## CHLRE_06g259100v5, Uncharacterized protein, Chlamydomonas reinhardtii

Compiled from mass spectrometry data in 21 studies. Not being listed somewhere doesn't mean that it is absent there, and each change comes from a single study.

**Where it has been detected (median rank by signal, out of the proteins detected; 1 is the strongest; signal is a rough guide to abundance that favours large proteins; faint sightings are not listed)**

- cultured cells — rank 1000 of 2600 (18 studies, middle half 790 to 1200)

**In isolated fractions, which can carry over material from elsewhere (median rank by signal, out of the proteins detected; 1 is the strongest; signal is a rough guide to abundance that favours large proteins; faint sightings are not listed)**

- cultured cells, nucleus — rank 5 of 460 (1 study)
- cultured cells, membranes — rank 400 of 1800 (1 study)

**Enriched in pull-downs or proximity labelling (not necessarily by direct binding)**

- uL5c-HA pull-down vs untagged control, both after 15 min at 40 °C, in anti-HA pull-downs of plastid ribosomes (uL5c-HA) from Chlamydomonas reinhardtii CC-1690 cells vs anti-HA pull-downs from Chlamydomonas reinhardtii CC-1690 cells without HA-tagged protein: 9.4-fold (n=3)